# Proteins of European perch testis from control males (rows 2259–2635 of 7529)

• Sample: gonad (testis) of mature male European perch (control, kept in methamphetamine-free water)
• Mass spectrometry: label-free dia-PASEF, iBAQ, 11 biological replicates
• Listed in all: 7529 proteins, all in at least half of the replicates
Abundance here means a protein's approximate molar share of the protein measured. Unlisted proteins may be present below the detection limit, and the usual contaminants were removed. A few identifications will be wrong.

• PFLUV_G00052550, Uncharacterized protein | 20 ppm, found in 10 of 11
• A0A6A5EF13, non-specific serine/threonine protein kinase | 20 ppm
• A0A6A5EC57, Myc target protein 1 | 20 ppm
• A0A484DQC5, 72 kDa type IV collagenase | 20 ppm
• EPR50_G00095430, Lamin B2 | 20 ppm
• A0A484C726, procollagen-lysine 5-dioxygenase | 20 ppm, found in 10 of 11
• EPR50_G00149980, C2H2-type domain-containing protein | 20 ppm
• A0A484DDK8, C2H2-type domain-containing protein | 20 ppm
• A0A484CXN2, Myozenin 3a | 20 ppm
• A0A6A5EAG4, Small monomeric GTPase | 20 ppm, found in 10 of 11
• PFLUV_G00007440, BTB/POZ domain-containing protein | 20 ppm
• PFLUV_G00071110, Sperm tail PG-rich repeat containing 2 | 20 ppm
• A0A6A5F100, Bardet-Biedl syndrome 7 protein homolog | 20 ppm
• A0A484CZA9, SCP2 domain-containing protein | 20 ppm, found in 9 of 11
• A0A484CAV2, MADS-box domain-containing protein | 20 ppm
• A0A6A5ETL7, Gamma-aminobutyric acid receptor subunit alpha-4 | 20 ppm
• A0A6A5F1N0, UEV domain-containing protein | 20 ppm
• EPR50_G00164630, IF rod domain-containing protein | 20 ppm
• A0A6A5FQM5, V-SNARE coiled-coil homology domain-containing protein | 20 ppm, found in 10 of 11
• A0A6A5EAR2, Homeobox domain-containing protein | 20 ppm
• A0A6A5F320, Uncharacterized protein | 20 ppm
• A0A6A5F7C0, von Willebrand factor A domain-containing protein 1 | 20 ppm
• A0A484DAF6, Eukaryotic translation initiation factor 3 subunit H | 20 ppm, found in 10 of 11
• A0A484DE54, Fibrillar collagen NC1 domain-containing protein | 20 ppm
• EPR50_G00186270, Echinoderm microtubule-associated protein-like 1 | 20 ppm
• PFLUV_G00017520, EML-like first beta-propeller domain-containing protein | 20 ppm
• PFLUV_G00002290, ubiquitinyl hydrolase 1 | 20 ppm
• A0A6A5EE63, Zinc fingers and homeoboxes protein 1 | 20 ppm
• A0A6A5FR17, Ig-like domain-containing protein | 20 ppm
• PFLUV_G00260400, Thioredoxin domain-containing protein | 20 ppm
• PFLUV_G00086380, FCS-type domain-containing protein | 20 ppm, found in 10 of 11
• PFLUV_G00054630, Letm1 RBD domain-containing protein | 20 ppm
• A0A6A5FII5, pancreatic elastase | 20 ppm
• A0A6A5ED00, Clavesin-2 | 20 ppm
• EPR50_G00065340, Uncharacterized protein | 20 ppm, found in 8 of 11
• A0A6A5F831, AB hydrolase-1 domain-containing protein | 20 ppm
• A0A6A5F3L6, LRRNT domain-containing protein | 20 ppm, found in 10 of 11
• A0A6A5FB02, IkappaB kinase | 20 ppm
• A0A6A5F496, RabBD domain-containing protein | 20 ppm
• A0A6A5EFE7, DZF domain-containing protein | 20 ppm, found in 8 of 11
• A0A484D549, Tyrosine specific protein phosphatases domain-containing protein | 20 ppm, found in 10 of 11
• A0A6A5FCC0, Amidase domain-containing protein | 20 ppm, found in 10 of 11
• A0A6A5FLH9, IF rod domain-containing protein | 20 ppm
• PFLUV_G00214790, Extracellular Endonuclease subunit A domain-containing protein | 20 ppm
• EPR50_G00091820, C2H2-type domain-containing protein | 20 ppm
• PFLUV_G00132820, Coiled-coil domain-containing protein 39 | 20 ppm
• A0A484C6X7, Very long-chain specific acyl-CoA dehydrogenase, mitochondrial | 20 ppm
• EPR50_G00075290, Pre-mRNA-processing factor 6 | 20 ppm
• PFLUV_G00167670, C1q domain-containing protein | 20 ppm, found in 10 of 11
• A0A6A5FN18, RRM domain-containing protein | 20 ppm, found in 9 of 11
• A0A484DLD7, Mannosyl-oligosaccharide glucosidase | 20 ppm
• PFLUV_G00266540, MCM10 OB-fold domain-containing protein | 20 ppm
• PFLUV_G00005620, K Homology domain-containing protein | 20 ppm
• A0A484C537, Ensconsin-like | 20 ppm
• PFLUV_G00276940, Chloride intracellular channel protein | 20 ppm
• A0A484CHE9, Protein phosphatase 1 regulatory subunit 1B | 20 ppm, found in 8 of 11
• A0A484D1W3, Protein kinase domain-containing protein | 20 ppm
• A0A484CMS2, Uncharacterized protein | 20 ppm, found in 9 of 11
• A0A484CM86, Anion exchange protein | 19 ppm, found in 10 of 11
• EPR50_G00160330, Cyclin-dependent kinase 12 | 19 ppm
• A0A6A5E9H6, Intraflagellar transport protein 43 homolog | 19 ppm
• A0A484CKL5, Negative elongation factor E | 19 ppm
• PFLUV_G00070990, UBA domain-containing protein | 19 ppm
• A0A6A5E4Q3, Prolyl 4-hydroxylase subunit alpha-1 | 19 ppm
• A0A484D8R2, Uncharacterized protein | 19 ppm, found in 10 of 11
• A0A6A5E7X1, Gamma-aminobutyric acid receptor subunit beta-1 | 19 ppm, found in 10 of 11
• A0A484C3A9, Kinase | 19 ppm
• A0A484D915, DEP domain-containing protein | 19 ppm
• EPR50_G00157690, Tubulin epsilon and delta complex protein 2 | 19 ppm
• A0A484CT16, Protein CMSS1 | 19 ppm
• A0A484CS97, H(+)-transporting two-sector ATPase | 19 ppm
• PFLUV_G00229900, Legumain | 19 ppm
• EPR50_G00033960, C3H1-type domain-containing protein | 19 ppm
• A0A6A5E9X5, dTMP kinase | 19 ppm, found in 10 of 11
• A0A484CSE2, Aconitate decarboxylase 1 | 19 ppm
• PFLUV_G00218710, Bardet-Biedl syndrome 1 N-terminal domain-containing protein | 19 ppm
• A0A6A5FIV6, BHLH domain-containing protein | 19 ppm, found in 10 of 11
• A0A484D8I1, Cell division control protein 42 homolog | 19 ppm
• A0A484CVY7, EF-hand domain-containing protein | 19 ppm
• PFLUV_G00164720, Ig-like domain-containing protein | 19 ppm, found in 7 of 11
• PFLUV_G00235770, S100P-binding protein | 19 ppm, found in 9 of 11
• A0A6A5ETR9, PIN domain-containing protein | 19 ppm, found in 10 of 11
• PFLUV_G00027860, Metalloendopeptidase | 19 ppm, found in 10 of 11
• A0A6A5DTI4, Band 7 domain-containing protein | 19 ppm, found in 9 of 11
• EPR50_G00016420, Apolipoprotein M | 19 ppm, found in 10 of 11
• A0A6A5EW28, Protein Mis18-alpha | 19 ppm
• PFLUV_G00112970, Enoyl CoA hydratase domain containing 2 | 19 ppm
• A0A6A5F9P9, Ig-like domain-containing protein | 19 ppm
• PFLUV_G00180130, Anion exchange protein | 19 ppm
• A0A484DJM0, BTB domain-containing protein | 19 ppm
• A0A6A5EUU6, ST8 alpha-N-acetyl-neuraminide alpha-2,8-sialyltransferase 6 | 19 ppm
• A0A6A5FI61, Dynein light intermediate chain | 19 ppm
• A0A6A5EQ23, IF rod domain-containing protein | 19 ppm
• EPR50_G00068390, Plectin/eS10 N-terminal domain-containing protein | 19 ppm
• A0A6A5EK29, SNW domain-containing protein 1 | 19 ppm
• EPR50_G00006830, WD repeat-containing protein 93 | 19 ppm
• PFLUV_G00217220, 5'-3' exoribonuclease | 19 ppm
• A0A6A5FIB0, FAM50A/XAP5 C-terminal domain-containing protein | 19 ppm, found in 10 of 11
• PFLUV_G00278020, Rho guanine nucleotide exchange factor (GEF) 40 | 19 ppm
• A0A6A5F9K7, Calponin-homology (CH) domain-containing protein | 19 ppm
• PFLUV_G00052770, DED domain-containing protein | 19 ppm
• PFLUV_G00028880, Uncharacterized protein | 19 ppm, found in 10 of 11
• A0A484CMF2, SEC24 homolog A, COPII coat complex component | 19 ppm
• A0A484CGK2, Anaphase-promoting complex subunit 4 WD40 domain-containing protein | 19 ppm
• PFLUV_G00172590, THAP-type domain-containing protein | 19 ppm, found in 10 of 11
• A0A6A5FDE1, Telomere length and silencing protein 1 homolog | 19 ppm, found in 10 of 11
• A0A6A5E9R8, Transmembrane protein 161A | 19 ppm, found in 10 of 11
• EPR50_G00115970, LIM domain only protein 7 | 19 ppm
• A0A6A5EZC3, Nucleobindin-1 | 19 ppm, found in 10 of 11
• PFLUV_G00064780, PDZ domain-containing protein | 19 ppm
• A0A484CP79, beta-galactoside alpha-(2,6)-sialyltransferase | 19 ppm
• A0A484CG43, C2H2-type domain-containing protein | 19 ppm, found in 10 of 11
• PFLUV_G00235850, SH3 domain-containing protein | 19 ppm
• A0A6A5E4R0, Microtubule-associated protein RP/EB family member 2 | 19 ppm
• A0A6A5FAW5, Guanine nucleotide-binding protein G(I) subunit alpha-1 | 19 ppm
• A0A6A5EKP4, Catenin beta-1 | 19 ppm
• A0A6A5EZ45, Ig-like domain-containing protein | 19 ppm, found in 10 of 11
• PFLUV_G00223470, Prominin 2 | 19 ppm
• EPR50_G00001870, Potassium voltage-gated channel subfamily A member 4 | 19 ppm
• A0A6A5E865, RNA-splicing ligase RtcB homolog | 19 ppm
• PFLUV_G00134170, Leucine-rich repeat and coiled-coil domain-containing protein 1 | 19 ppm
• PFLUV_G00192110, C-type lectin domain-containing protein | 19 ppm
• A0A6A5DQ14, peptidylprolyl isomerase | 19 ppm, found in 10 of 11
• A0A484DNY1, C2H2-type domain-containing protein | 19 ppm
• EPR50_G00110020, Stanniocalcin | 19 ppm
• EPR50_G00047150, Tumor necrosis factor receptor superfamily member 10B-like | 19 ppm
• EPR50_G00070620, KIND domain-containing protein | 19 ppm
• A0A6A5E2X2, ATP-dependent DNA helicase | 19 ppm
• A0A484CKC6, peptidylprolyl isomerase | 18 ppm, found in 10 of 11
• A0A484CL24, SH3 domain-binding protein 5 | 18 ppm
• A0A6A5E1H8, Large ribosomal subunit protein eL31 | 18 ppm
• A0A484CV25, IF rod domain-containing protein | 18 ppm
• A0A6A5DXZ9, RRM domain-containing protein | 18 ppm
• A0A6A5FPI4, C2H2-type domain-containing protein | 18 ppm
• PFLUV_G00098120, Coiled-coil domain-containing protein 33 | 18 ppm
• A0A6A5EHI5, Ewing's tumor-associated antigen 1 | 18 ppm
• A0A6A5EZX8, CUT domain-containing protein | 18 ppm
• A0A6A5EVG3, NF-kappa-B-activating protein C-terminal domain-containing protein | 18 ppm
• A0A484C1P0, CYRIA/CYRIB Rac1 binding domain-containing protein | 18 ppm
• PFLUV_G00141380, Homeobox protein engrailed-like | 18 ppm, found in 9 of 11
• A0A484DIY3, Ribosomal RNA-processing protein 8 | 18 ppm
• A0A6A5FLM1, Mitogen-activated protein kinase 6 | 18 ppm
• EPR50_G00174420, Regulator of microtubule dynamics protein 2 | 18 ppm
• A0A6A5F1K3, Ig-like domain-containing protein | 18 ppm
• A0A6A5E0F3, Procollagen, type IX, alpha 2 | 18 ppm
• A0A6A5FH63, Peptidase metallopeptidase domain-containing protein | 18 ppm, found in 8 of 11
• PFLUV_G00216970, Ig-like domain-containing protein | 18 ppm
• A0A484C9Y3, Serine/threonine-protein phosphatase 4 regulatory subunit 4 | 18 ppm
• A0A484CFD2, Suppressor APC domain-containing protein 2 | 18 ppm, found in 10 of 11
• A0A484CQ87, Proteasome subunit beta | 18 ppm
• A0A484CSE3, Dynein light chain | 18 ppm, found in 8 of 11
• A0A6A5DVN7, Leucine zipper transcription factor-like protein 1 | 18 ppm
• PFLUV_G00021890, Clustered mitochondria protein homolog | 18 ppm
• PFLUV_G00225940, Pterin-4-alpha-carbinolamine dehydratase | 18 ppm
• A0A6A5E2L0, Bardet-Biedl syndrome 5 protein homolog | 18 ppm, found in 8 of 11
• A0A6A5F003, Actin-related protein 2/3 complex subunit | 18 ppm, found in 8 of 11
• EPR50_G00183270, C1q domain-containing protein | 18 ppm
• A0A6A5E0L0, Uncharacterized protein | 18 ppm
• PFLUV_G00036480, Deacetylase sirtuin-type domain-containing protein | 18 ppm
• PFLUV_G00120960, Dual specificity protein phosphatase | 18 ppm
• A0A6A5F836, EF-hand domain-containing protein | 18 ppm
• A0A484CB24, Plasminogen | 18 ppm
• A0A484CXY5, Nocturnin | 18 ppm
• A0A484CIB0, Uncharacterized protein | 18 ppm, found in 10 of 11
• A0A484CX70, Uncharacterized protein | 18 ppm, found in 10 of 11
• PFLUV_G00138900, RRM domain-containing protein | 18 ppm
• A0A484CM63, Homologous-pairing protein 2 homolog | 18 ppm, found in 10 of 11
• PFLUV_G00096840, AB hydrolase-1 domain-containing protein | 18 ppm, found in 10 of 11
• A0A6A5FP33, Leucine-rich repeat transmembrane neuronal protein 1 | 18 ppm, found in 10 of 11
• A0A6A5EZN4, LRAT domain-containing protein | 18 ppm, found in 10 of 11
• PFLUV_G00231920, C1q domain-containing protein | 18 ppm
• A0A6A5FL61, peptidylprolyl isomerase | 18 ppm, found in 10 of 11
• A0A484C2M8, Radixin | 18 ppm
• A0A6A5DMN1, Tubby-like protein | 18 ppm
• EPR50_G00098010, Olfactomedin-like domain-containing protein | 18 ppm
• A0A6A5FMP6, Phosphatidylglycerophosphatase and protein-tyrosine phosphatase 1 | 18 ppm, found in 10 of 11
• PFLUV_G00253700, Dynein regulatory complex subunit 7 | 18 ppm
• A0A484CTF2, Presequence protease, mitochondrial | 18 ppm
• A0A6A5EFA9, UDP-glucose glycoprotein glucosyltransferase 1 | 18 ppm
• A0A484D715, Exonuclease domain-containing protein | 18 ppm
• A0A6A5E8J9, CHCH domain-containing protein | 18 ppm, found in 9 of 11
• A0A6A5FEY1, Adenosine deaminase domain-containing protein | 18 ppm
• A0A6A5DQM5, Sodium/calcium exchanger membrane region domain-containing protein | 18 ppm, found in 10 of 11
• A0A6A5ER14, ATP-dependent RNA helicase DDX1 | 18 ppm
• A0A6A5DPY6, Sulfotransferase | 18 ppm, found in 10 of 11
• A0A484CUE1, Brain acid soluble protein 1 | 18 ppm
• A0A6A5E7A9, TAFII55 protein conserved region domain-containing protein | 18 ppm
• A0A6A5FSG2, Synaptonemal complex central element protein 2 | 18 ppm, found in 7 of 11
• EPR50_G00106190, IF rod domain-containing protein | 18 ppm
• A0A6A5ED44, non-specific serine/threonine protein kinase | 18 ppm
• EPR50_G00135210, Carbonic anhydrase | 18 ppm, found in 8 of 11
• A0A6A5FHI6, AB hydrolase-1 domain-containing protein | 18 ppm
• A0A6A5EVU2, Transcription elongation regulator 1 | 18 ppm
• EPR50_G00038500, Retinol dehydrogenase 20 | 18 ppm
• PFLUV_G00218160, methenyltetrahydrofolate cyclohydrolase | 18 ppm
• A0A484BZT3, 10-formyltetrahydrofolate dehydrogenase | 18 ppm
• A0A6A5F3I2, Interleukin-1 receptor accessory protein-like 1 | 18 ppm
• PFLUV_G00183800, NACHT-associated domain-containing protein | 18 ppm, found in 10 of 11
• EPR50_G00140490, Uncharacterized protein | 18 ppm, found in 7 of 11
• A0A484CT77, Actin filament-associated protein 1-like 1 | 18 ppm
• EPR50_G00020900, IF rod domain-containing protein | 18 ppm
• A0A6A5F485, guanylate kinase | 18 ppm
• PFLUV_G00277510, AAA ATPase AAA+ lid domain-containing protein | 18 ppm, found in 10 of 11
• A0A484CHX8, Homeobox domain-containing protein | 18 ppm
• PFLUV_G00243730, Calymmin | 18 ppm
• A0A6A5ETL1, Uncharacterized protein | 18 ppm
• A0A6A5ESA6, Transmembrane protein 74B | 18 ppm, found in 10 of 11
• A0A484D7D4, MYND-type domain-containing protein | 18 ppm
• EPR50_G00197960, La-related protein 7 | 18 ppm
• A0A6A5ECX7, Phospholipase A2 | 18 ppm
• A0A6A5DPA8, Glycine--tRNA ligase | 18 ppm, found in 10 of 11
• A0A6A5FAA9, Protein-glutamine gamma-glutamyltransferase 2 | 18 ppm
• PFLUV_G00214690, Phospholipid/glycerol acyltransferase domain-containing protein | 18 ppm
• A0A484CL19, RRM domain-containing protein | 18 ppm, found in 10 of 11
• A0A6A5FGT0, Myosin motor domain-containing protein | 18 ppm
• A0A6A5EH61, leucine--tRNA ligase | 18 ppm
• A0A6A5DVT6, N-acetyltransferase domain-containing protein | 18 ppm, found in 10 of 11
• A0A484C4B6, KASH domain-containing protein | 18 ppm, found in 9 of 11
• A0A6A5FCF8, Ig-like domain-containing protein | 18 ppm
• PFLUV_G00277100, Formimidoyltransferase-cyclodeaminase | 18 ppm
• A0A6A5EJX4, DNA replication licensing factor MCM3 | 18 ppm
• A0A6A5EYK7, phosphatidylinositol-3-phosphatase | 18 ppm, found in 10 of 11
• A0A6A5F6B1, Fibroblast growth factor | 17 ppm, found in 10 of 11
• A0A484CRF6, Enoyl reductase (ER) domain-containing protein | 17 ppm, found in 10 of 11
• A0A6A5F6J9, J domain-containing protein | 17 ppm
• A0A484CF22, Uncharacterized protein | 17 ppm, found in 10 of 11
• A0A6A5FLK8, Fibroblast growth factor | 17 ppm, found in 10 of 11
• PFLUV_G00195560, Cytoskeleton-associated protein 2 C-terminal domain-containing protein | 17 ppm
• EPR50_G00063280, Polyhomeotic-like protein 1 | 17 ppm
• A0A484DBX7, SOGA 1/2-like coiled-coil domain-containing protein | 17 ppm
• EPR50_G00164670, IF rod domain-containing protein | 17 ppm
• A0A484DN22, Cadherin domain-containing protein | 17 ppm
• A0A6A5F0D3, D4, zinc and double PHD fingers family 2, like | 17 ppm
• A0A6A5FJ90, Ig-like domain-containing protein | 17 ppm, found in 8 of 11
• A0A484CKZ9, tRNA selenocysteine-associated protein 1 | 17 ppm, found in 10 of 11
• PFLUV_G00270600, LIM zinc-binding domain-containing protein | 17 ppm
• EPR50_G00117530, Uncharacterized protein | 17 ppm
• A0A6A5F559, Transcription elongation factor | 17 ppm
• A0A6A5EW80, Flotillin | 17 ppm
• A0A6A5DQJ8, D-2-hydroxyglutarate dehydrogenase, mitochondrial | 17 ppm, found in 10 of 11
• A0A484DEQ3, THUMP domain-containing protein | 17 ppm
• PFLUV_G00000140, Tubulin-specific chaperone E | 17 ppm
• A0A6A5E6W5, Thymidylate kinase-like domain-containing protein | 17 ppm
• A0A484CVU0, SOWAHA-C winged helix-turn-helix domain-containing protein | 17 ppm
• A0A6A5FD03, BTB domain-containing protein | 17 ppm
• PFLUV_G00069390, Uncharacterized protein | 17 ppm, found in 10 of 11
• EPR50_G00239110, WW domain-binding protein 4 | 17 ppm
• A0A6A5F6G6, Cyanocobalamin reductase / alkylcobalamin dealkylase | 17 ppm, found in 10 of 11
• A0A6A5E8S4, Serine palmitoyltransferase 1 | 17 ppm
• A0A6A5DQX7, Chloride intracellular channel protein | 17 ppm, found in 9 of 11
• A0A6A5FMH0, Ig-like domain-containing protein | 17 ppm
• A0A6A5EQH3, Netrin 5 | 17 ppm
• PFLUV_G00112200, Pentacotripeptide-repeat region of PRORP domain-containing protein | 17 ppm
• A0A484CZ51, Kynurenine--oxoglutarate transaminase 3 | 17 ppm
• A0A484BY27, Nop domain-containing protein | 17 ppm, found in 10 of 11
• A0A6A5FLT8, Dihydroorotate dehydrogenase (quinone), mitochondrial | 17 ppm
• A0A6A5FGY4, C2H2-type domain-containing protein | 17 ppm
• EPR50_G00243810, Uncharacterized protein | 17 ppm
• A0A484DPP5, TAFH domain-containing protein | 17 ppm
• A0A484CBI0, Collagen IV NC1 domain-containing protein | 17 ppm
• A0A6A5ENZ2, PH domain-containing protein | 17 ppm, found in 10 of 11
• EPR50_G00162330, CWF21 domain-containing protein | 17 ppm
• A0A6A5FG52, Rab-GAP TBC domain-containing protein | 17 ppm, found in 10 of 11
• A0A6A5FS46, FGFR1 oncogene partner (FOP) N-terminal dimerisation domain-containing protein | 17 ppm, found in 8 of 11
• A0A6A5DVF7, Prenylcysteine lyase domain-containing protein | 17 ppm
• PFLUV_G00162110, CCDC113/CCDC96 coiled-coil domain-containing protein | 17 ppm, found in 10 of 11
• A0A6A5DYR3, DNA endonuclease RBBP8 | 17 ppm
• A0A6A5DUC9, Laminin subunit beta-1-like | 17 ppm
• A0A6A5EGH3, Transmembrane protein 132D | 17 ppm, found in 10 of 11
• A0A6A5E5J4, SERTA domain-containing protein | 17 ppm, found in 9 of 11
• A0A484CKL2, Solute carrier family 25 member 46 | 17 ppm
• PFLUV_G00150530, Uncharacterized protein | 17 ppm
• A0A6A5F311, Adenylyl cyclase-associated protein | 17 ppm
• EPR50_G00146870, Beta/gamma crystallin 'Greek key' domain-containing protein | 17 ppm
• PFLUV_G00141130, Ig-like domain-containing protein | 17 ppm
• PFLUV_G00075460, Uncharacterized protein | 17 ppm
• A0A6A5EWD5, t-SNARE coiled-coil homology domain-containing protein | 17 ppm
• A0A484D6B3, Neurotransmitter-gated ion-channel transmembrane domain-containing protein | 17 ppm
• A0A6A5FDU6, Multifunctional fusion protein | 17 ppm
• A0A6A5E0Y3, Mitochondrial-processing peptidase subunit beta | 17 ppm, found in 9 of 11
• A0A6A5ESP5, T-box domain-containing protein | 17 ppm
• A0A6A5FFH9, Photolyase/cryptochrome alpha/beta domain-containing protein | 17 ppm
• PFLUV_G00015140, TFIIS N-terminal domain-containing protein | 17 ppm
• PFLUV_G00063450, TPX2 C-terminal domain-containing protein | 17 ppm
• A0A6A5FC66, Retinal dehydrogenase 2 | 17 ppm
• PFLUV_G00241290, NACHT-associated domain-containing protein | 17 ppm
• A0A6A5DT46, Protein max | 17 ppm, found in 10 of 11
• A0A6A5EQ37, Mitochondrial import inner membrane translocase subunit TIM44 | 17 ppm
• EPR50_G00138230, Major facilitator superfamily (MFS) profile domain-containing protein | 17 ppm, found in 8 of 11
• A0A6A5F468, Mitochondrial-processing peptidase subunit alpha | 17 ppm, found in 10 of 11
• EPR50_G00191610, Cytochrome P450 2K1-like | 17 ppm
• A0A6A5EXH2, Uncharacterized protein | 17 ppm
• A0A484C0N6, Acyl-CoA dehydrogenase family member 11 | 17 ppm
• A0A6A5FLT9, MYND-type domain-containing protein | 17 ppm
• A0A6A5FRI7, Tropomodulin | 17 ppm, found in 9 of 11
• PFLUV_G00079450, RING-type E3 ubiquitin transferase | 17 ppm
• PFLUV_G00214650, Retinal degeneration 3, GUCY2D regulator | 17 ppm
• PFLUV_G00216800, Ig-like domain-containing protein | 17 ppm
• A0A6A5E479, THAP domain-containing protein 1 | 17 ppm
• A0A6A5F9R0, Aurora kinase | 17 ppm
• A0A6A5F1P6, AB hydrolase-1 domain-containing protein | 17 ppm
• A0A6A5EB22, PAT complex subunit CCDC47 | 17 ppm, found in 10 of 11
• A0A6A5FJ26, Transmembrane protein 132D | 17 ppm
• A0A484D048, Large ribosomal subunit protein uL29m | 17 ppm
• PFLUV_G00096430, Genetic suppressor element-like domain-containing protein | 17 ppm
• A0A6A5DVF5, MPN domain-containing protein | 17 ppm, found in 10 of 11
• PFLUV_G00030690, GPALPP motifs-containing protein 1 | 17 ppm, found in 9 of 11
• PFLUV_G00144530, Cordon-bleu ubiquitin-like domain-containing protein | 17 ppm
• A0A484CA56, UBR-type domain-containing protein | 17 ppm, found in 10 of 11
• EPR50_G00164650, IF rod domain-containing protein | 17 ppm
• EPR50_G00083280, Spindle and kinetochore-associated protein 1 | 17 ppm
• A0A484DAN5, C2H2-type domain-containing protein | 17 ppm, found in 10 of 11
• A0A6A5E640, Neurotransmitter-gated ion-channel ligand-binding domain-containing protein | 16 ppm
• A0A6A5E1Y8, Homeobox-containing protein 1 | 16 ppm, found in 10 of 11
• A0A6A5ETY5, Centriole, cilia and spindle-associated protein a | 16 ppm
• A0A484D7D7, Dendritic cell-specific transmembrane protein-like domain-containing protein | 16 ppm
• A0A6A5DTK8, Lung adenoma susceptibility protein 2 | 16 ppm, found in 9 of 11
• PFLUV_G00184640, BED-type domain-containing protein | 16 ppm
• PFLUV_G00076990, Transmembrane channel-like protein | 16 ppm, found in 10 of 11
• A0A6A5DST1, E3 ubiquitin-protein ligase CHFR | 16 ppm
• A0A6A5EWU2, WW domain-containing oxidoreductase | 16 ppm
• A0A6A5F6E7, Family with sequence similarity 122B | 16 ppm
• PFLUV_G00150220, Trichohyalin-like | 16 ppm
• A0A6A5EG02, V-type proton ATPase subunit a | 16 ppm
• A0A6A5EMD4, Multidrug resistance-associated protein 1 | 16 ppm
• PFLUV_G00257830, Protein kinase domain-containing protein | 16 ppm
• A0A6A5EIG9, BRCT domain-containing protein | 16 ppm
• A0A484CUW0, Gap junction protein | 16 ppm
• EPR50_G00030220, 5'-3' exonuclease PLD3 | 16 ppm, found in 10 of 11
• EPR50_G00123600, G-protein coupled receptors family 1 profile domain-containing protein | 16 ppm, found in 10 of 11
• PFLUV_G00002240, COMM domain-containing protein 1 | 16 ppm
• EPR50_G00241850, Uncharacterized protein | 16 ppm
• A0A6A5FHY6, long-chain-fatty-acid--CoA ligase | 16 ppm
• A0A6A5EKQ1, Dihydrolipoyllysine-residue succinyltransferase component of 2-oxoglutarate dehydrogenase complex, mitochondrial | 16 ppm
• EPR50_G00094470, 3CxxC-type domain-containing protein | 16 ppm
• PFLUV_G00039360, Somatoliberin | 16 ppm, found in 9 of 11
• A0A484BZ02, Rab-GAP TBC domain-containing protein | 16 ppm
• A0A6A5FH32, Mitochondrial dicarboxylate carrier | 16 ppm, found in 10 of 11
• A0A6A5EQ82, AIG1-type G domain-containing protein | 16 ppm
• A0A484DKL2, Brain-specific angiogenesis inhibitor 1-associated protein 2-like protein 2 | 16 ppm, found in 10 of 11
• A0A484DBJ0, Homeobox domain-containing protein | 16 ppm, found in 10 of 11
• PFLUV_G00195280, PDZ domain-containing protein | 16 ppm
• A0A6A5FB91, Isocitrate dehydrogenase | 16 ppm, found in 10 of 11
• A0A6A5FGN7, Uncharacterized protein | 16 ppm, found in 9 of 11
• A0A6A5ESQ8, Fibroblast growth factor | 16 ppm, found in 10 of 11
• A0A6A5E2F5, Uncharacterized protein | 16 ppm
• A0A484D428, Golgi apparatus protein 1 | 16 ppm, found in 10 of 11
• A0A6A5EEP6, Ras-related protein Rab-8A | 16 ppm
• PFLUV_G00027900, Metalloendopeptidase | 16 ppm
• PFLUV_G00091570, Ig-like domain-containing protein | 16 ppm
• PFLUV_G00137460, BZIP domain-containing protein | 16 ppm, found in 10 of 11
• A0A6A5E183, glutaminase | 16 ppm
• A0A6A5ENL0, Iron-sulfur cluster assembly factor IBA57, mitochondrial | 16 ppm
• A0A6A5EHW5, Coiled-coil serine-rich protein 2 | 16 ppm
• A0A6A5EF92, Uncharacterized protein | 16 ppm
• A0A484C4I1, Gem-associated protein 2 | 16 ppm, found in 10 of 11
• EPR50_G00119050, SWI/SNF-related matrix-associated actin-dependent regulator of chromatin subfamily A-like protein 1 | 16 ppm
• A0A484C2L4, PH domain-containing protein | 16 ppm
• A0A6A5E923, EF-hand domain-containing protein | 16 ppm
• EPR50_G00219190, HTH psq-type domain-containing protein | 16 ppm, found in 9 of 11
• A0A6A5FC92, Cap-specific mRNA (nucleoside-2'-O-)-methyltransferase 2 | 16 ppm
• A0A6A5FPK4, Myb/SANT-like DNA-binding domain-containing protein | 16 ppm
• PFLUV_G00220980, ZBR-type domain-containing protein | 16 ppm
• A0A484DIL7, BCL2 binding component 3 | 16 ppm, found in 10 of 11
• A0A6A5E5J8, Uncharacterized protein | 16 ppm
• A0A6A5EFN7, DUF4200 domain-containing protein | 16 ppm
• A0A6A5EDM8, Tetratricopeptide repeat protein 5 OB fold domain-containing protein | 16 ppm
• A0A6A5EHG3, Transcription elongation factor spt6 | 16 ppm
• A0A484CKB7, Uncharacterized protein | 16 ppm, found in 10 of 11
• A0A484DD09, protein kinase C | 16 ppm
• A0A484DH55, CDK5 regulatory subunit-associated protein 1 | 16 ppm
• PFLUV_G00021130, N-acetylated alpha-linked acidic dipeptidase 2 | 16 ppm
• A0A6A5EC43, Vesicle-fusing ATPase | 16 ppm
• A0A6A5EQY0, Protein kinase A anchor protein nuclear localisation signal domain-containing protein | 16 ppm
• PFLUV_G00233550, Receptor expression-enhancing protein | 16 ppm, found in 9 of 11
• A0A484CLI0, Rab-GAP TBC domain-containing protein | 16 ppm
• A0A6A5FI56, Organic solute carrier partner 1 | 16 ppm